**DPP9 Dipeptidyl peptidase 9, Equus caballus [A0A3Q2LDE0]**

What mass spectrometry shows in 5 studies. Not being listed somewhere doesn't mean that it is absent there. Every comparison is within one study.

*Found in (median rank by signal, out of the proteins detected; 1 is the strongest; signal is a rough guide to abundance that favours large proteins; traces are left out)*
- myofibroblasts: rank 1200 of 3200 (1 study)
- endometrium: rank 1000 of 2000 (1 study)
- right atrium: rank 2400 of 3900 (2 studies, 2100 to 2700)
- superficial digital flexor tendon: rank 2900 of 4600 (1 study)
- deep digital flexor tendon: rank 2700 of 3900 (1 study)
- common digital extensor tendon: rank 2700 of 3800 (1 study)
- left atrium: rank 3000 of 4500 (1 study)